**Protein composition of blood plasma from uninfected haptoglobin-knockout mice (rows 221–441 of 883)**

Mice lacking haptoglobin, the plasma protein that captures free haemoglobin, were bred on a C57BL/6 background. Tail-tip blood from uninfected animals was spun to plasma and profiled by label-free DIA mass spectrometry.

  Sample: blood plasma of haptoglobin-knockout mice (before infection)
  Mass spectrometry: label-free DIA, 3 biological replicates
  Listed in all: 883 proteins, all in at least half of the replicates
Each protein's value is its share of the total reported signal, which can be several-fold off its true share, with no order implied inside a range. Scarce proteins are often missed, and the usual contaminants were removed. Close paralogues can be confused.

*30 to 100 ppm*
Gene,Protein
Albfm1,Albumin superfamily member 1
Amy1,Alpha-amylase 1
Amy2a5,Pancreatic alpha-amylase 2a5
Bche,Cholinesterase
Bpgm,Bisphosphoglycerate mutase
Btd,Biotinidase
Cat,Catalase
Cd44,CD44 antigen
Cd93,Complement component C1q receptor
Cdh5,Cadherin-5
Cfl1,Cofilin-1
Cst3,Cystatin-C
F11,Coagulation factor XI
F7,Coagulation factor VII
Fabp4,"Fatty acid-binding protein, adipocyte"
Fap,Prolyl endopeptidase FAP
Fcgbp,Fc fragment of IgG binding protein
Gda,Guanine deaminase
Glycam1,Glycosylation-dependent cell adhesion molecule 1
Gp1ba,Platelet glycoprotein Ib alpha chain
H2-L,"H-2 class I histocompatibility antigen, L-D alpha chain"
H2-Q4,"Histocompatibility 2, Q region locus 4"
H2bc7/H2bc14/H2bc3/…,Histone H2B type 1-F/J/L
Hnrnpa1,Heterogeneous nuclear ribonucleoprotein A1
Hspa8,Heat shock cognate 71 kDa protein
Ighv1-62-2,Immunoglobulin heavy variable 1-62-2
Ighv6-6,Immunoglobulin heavy variable 6-6
Igkc,Immunoglobulin kappa constant
Igkv12-46,Immunoglobulin kappa variable 12-46
Igkv17-127,Immunoglobulin kappa variable 17-127
Igkv6-20,Immunoglobulin kappa variable 6-20
Igkv6-25,Immunoglobulin kappa chain variable 6-25
Igkv6-32,Immunoglobulin kappa variable 6-32
Iglc1,Ig lambda-1 chain C region
Isg15,Ubiquitin-like protein ISG15
Lbp,Lipopolysaccharide-binding protein
Lcp1,Plastin-2
Lyve1,Lymphatic vessel endothelial hyaluronic acid receptor 1
Man1a1,"Mannosyl-oligosaccharide 1,2-alpha-mannosidase IA"
Man2b1,Lysosomal alpha-mannosidase
Mup8,Major urinary protein 8
Ncam1,Neural cell adhesion molecule 1
Ngp,Neutrophilic granule protein
Nme2,Nucleoside diphosphate kinase B
Orm2,Alpha-1-acid glycoprotein 2
P01663,Ig kappa chain V-III region PC 4050
P01671,Ig kappa chain V-III region PC 7175
P01675,Ig kappa chain V-VI region XRPC 44
P01804,Ig heavy chain V-III region HPC76
P18525,Ig heavy chain V region 5-84
Pfn1,Profilin-1
Pgp,Glycerol-3-phosphate phosphatase
Pnp,Purine nucleoside phosphorylase
Prdx1,Peroxiredoxin-1
Prdx6,Peroxiredoxin-6
Psap,Prosaposin
Psma1,Proteasome subunit alpha type-1
Psma4,Proteasome subunit alpha type-4
Psmb4,Proteasome subunit beta type-4
Psmb6,Proteasome subunit beta type-6
Ran,GTP-binding nuclear protein Ran
Rnase4,Ribonuclease 4
S100a4,Protein S100-A4
S100a9,Protein S100-A9
Scgb1a1,Uteroglobin
Serpina3c,Serine protease inhibitor A3C
Slc4a1,Band 3 anion transport protein
Sod3,Extracellular superoxide dismutase [Cu-Zn]
Sparcl1,SPARC-like protein 1
Tb11.01.1680.v5,"polyubiquitin, putative"
Tfpi,Tissue factor pathway inhibitor
Tgfbi,Transforming growth factor-beta-induced protein ig-h3
Tnc,Tenascin
Tuba1c,Tubulin alpha-1C chain
Tubb5,Tubulin beta-5 chain
Ubb/Ubc/Rps27a/…,Polyubiquitin-B
Vim,Vimentin
Vwf,von Willebrand factor
Ywhag,14-3-3 protein gamma

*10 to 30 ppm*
Symbol,Name
A2m,Alpha-2-macroglobulin-P
Adh5,Alcohol dehydrogenase class-3
Ahcy,Adenosylhomocysteinase
Aldh1a1,Aldehyde dehydrogenase 1A1
Aldoa,Fructose-bisphosphate aldolase A
Aldob,Fructose-bisphosphate aldolase B
Apof,Apolipoprotein F
Arpc3,Actin-related protein 2/3 complex subunit 3
Arpc4,Actin-related protein 2/3 complex subunit 4
Atic,Bifunctional purine biosynthesis protein ATIC
Atox1,Copper transport protein ATOX1
B4galt1,"Beta-1,4-galactosyltransferase 1"
Cdh1,Cadherin-1
Cela1,Chymotrypsin-like elastase family member 1
Cela2a,Chymotrypsin-like elastase family member 2A
Ces2e,Pyrethroid hydrolase Ces2e
Chil3,Chitinase-like protein 3
Ckb,Creatine kinase B-type
Clic1,Chloride intracellular channel protein 1
Col11a2,Collagen alpha-2(XI) chain
Col12a1,Collagen alpha-1(XII) chain
Col6a3,"Collagen, type VI, alpha 3"
Colec10,Collectin-10
Colec11,Collectin-11
Comp,Cartilage oligomeric matrix protein
Crip1,Cysteine-rich protein 1
Ctsd,Cathepsin D
Ctss,Cathepsin S
Ctsz,Cathepsin Z
Dkk3,Dickkopf-related protein 3
Dnase1,Deoxyribonuclease-1
Dpep2,Dipeptidase 2
Dsg2,Desmoglein-2
Eef2,Elongation factor 2
Eif4a1,Eukaryotic initiation factor 4A-I
Eif5a,Eukaryotic translation initiation factor 5A-1
Enpp2,Autotaxin
Extl2,Exostosin-like 2
Fabp5,Fatty acid-binding protein 5
Fam20c,Extracellular serine/threonine protein kinase FAM20C
Fbln5,Fibulin-5
Flt4,Vascular endothelial growth factor receptor 3
Gdi2,Rab GDP dissociation inhibitor beta
Ggh,Gamma-glutamyl hydrolase
Ghr,Growth hormone receptor
Glo1,Lactoylglutathione lyase
H1-2/H1-4/H1-3,Histone H1.2
H1-5,Histone H1.5
H6pd,GDH/6PGL endoplasmic bifunctional protein
Hbq1b,Globin d1
Hnrnpa2b1,Heterogeneous nuclear ribonucleoproteins A2/B1
Hsp90ab1,Heat shock protein HSP 90-beta
Hsp90b1,Endoplasmin
Hspa1b/Hspa1a,Heat shock 70 kDa protein 1B
Hspa4,Heat shock 70 kDa protein 4
Hspa5,Endoplasmic reticulum chaperone BiP
Icam1,Intercellular adhesion molecule 1
Igfbp4,Insulin-like growth factor-binding protein 4
Igfbp5,Insulin-like growth factor-binding protein 5
Ighv1-15,Immunoglobulin heavy variable 1-15
Ighv1-39,Immunoglobulin heavy variable 1-39
Ighv1-74,Ig heavy chain V region 102
Ighv11-1,Immunoglobulin heavy variable 11-1
Ighv2-5,Immunoglobulin heavy variable 2-5
Ighv3-1,Immunoglobulin heavy variable 3-1
Ighv5-9,Immunoglobulin heavy variable 5-9
Ighv8-5,Immunoglobulin heavy variable V8-5
Igkv10-94,Immunoglobulin kappa variable 10-94
Igkv12-41,Immunoglobulin kappa chain variable 12-41
Igkv14-111,Ig kappa chain V-V region L6
Igkv16-104,Immunoglobulin kappa variable 16-104
Igkv3-7,Immunoglobulin kappa variable 3-7
Igkv4-53,Immunoglobulin kappa variable 4-53
Igkv8-28,Immunoglobulin kappa variable 8-28
Igkv9-120,Immunoglobulin kappa chain variable 9-120
Iglc2,Ig lambda-2 chain C region
Il18bp,Interleukin-18-binding protein
Il1r2,Interleukin-1 receptor type 2
Islr,Immunoglobulin superfamily containing leucine-rich repeat protein
Lap3,Cytosol aminopeptidase
Lgals1,Galectin-1
Lipc,Hepatic triacylglycerol lipase
Ltf,Lactotransferrin
Mdh1,"Malate dehydrogenase, cytoplasmic"
Mfap4,Microfibril-associated glycoprotein 4
Msn,Moesin
Mstn,Growth/differentiation factor 8
Myh9,Myosin-9
Myl12b,Myosin regulatory light chain 12B
Myl6,Myosin light polypeptide 6
Nrp1,Neuropilin-1
Nucb1,Nucleobindin-1
P01656,Ig kappa chain V-III region MOPC 70
P01660,Ig kappa chain V-III region PC 3741/TEPC 111
P04945,Ig kappa chain V-VI region NQ2-6.1
Park7,Parkinson disease protein 7 homolog
Pcolce,Procollagen C-endopeptidase enhancer 1
Pcyox1,Prenylcysteine oxidase 1
Pebp1,Phosphatidylethanolamine-binding protein 1
Pepd,Xaa-Pro dipeptidase
Pgk1,Phosphoglycerate kinase 1
Pigr,Polymeric immunoglobulin receptor
Plxdc2,Plexin domain-containing protein 2
Ppic,Peptidyl-prolyl cis-trans isomerase C
Proz,Vitamin K-dependent protein Z
Psma2,Proteasome subunit alpha type-2
Psma3,Proteasome subunit alpha type-3
Psma5,Proteasome subunit alpha type-5
Psma6,Proteasome subunit alpha type-6
Psma7,Proteasome subunit alpha type-7
Psmb1,Proteasome subunit beta type-1
Psmb2,Proteasome subunit beta type-2
Psmb7,Proteasome subunit beta type-7
Rac2,Ras-related C3 botulinum toxin substrate 2
Rap1b,Ras-related protein Rap-1b
Reg3g,Regenerating islet-derived protein 3-gamma
Rpsa,Small ribosomal subunit protein uS2
S100a8,Protein S100-A8
Selenbp1,Methanethiol oxidase
Sh3bgrl,Adapter Sh3bgrl
Slc3a2,Amino acid transporter heavy chain SLC3A2
Sord,Sorbitol dehydrogenase
Sparc,SPARC
Spink1,Serine protease inhibitor Kazal-type 1
Tb927.10.4560,elongation factor 2
Tb927.9.13650,"ADP-ribosylation factor, putative"
Timp3,Metalloproteinase inhibitor 3
Tkt,Transketolase
Tln1,Talin-1
Tpi1,Triosephosphate isomerase
Tpm3,Tropomyosin alpha-3 chain
Tuba3a,Tubulin alpha-3 chain
Tuba4a,Tubulin alpha-4A chain
Txn,Thioredoxin
Ube2n,Ubiquitin-conjugating enzyme E2 N
Ube2v1/Ube2v2,Ubiquitin-conjugating enzyme E2 variant 1
Vasn,Vasorin
Vcam1,Vascular cell adhesion protein 1
Vcl,Vinculin
Vcp,Transitional endoplasmic reticulum ATPase
Wdr1,WD repeat-containing protein 1
Xdh,Xanthine dehydrogenase/oxidase